## ALDH9A1 – Aldehyde dehydrogenase 9 family member A1 in Canis lupus [A0A5F4BP76]

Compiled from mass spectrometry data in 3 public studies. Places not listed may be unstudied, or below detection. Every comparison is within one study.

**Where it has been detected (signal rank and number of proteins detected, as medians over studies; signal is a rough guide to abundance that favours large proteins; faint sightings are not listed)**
- mammary tumor	#180 of 2000 (1 study)
- endothelial colony-forming cells	#1400 of 7200 (1 study)

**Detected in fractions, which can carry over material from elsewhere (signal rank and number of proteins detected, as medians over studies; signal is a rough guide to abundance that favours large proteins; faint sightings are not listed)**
- distal colon, mucus	#700 of 3600 (1 study)
- cecum, mucus	#630 of 2700 (1 study)
- proximal colon, mucus	#690 of 3200 (1 study)
- jejunum, mucus	#930 of 3500 (1 study)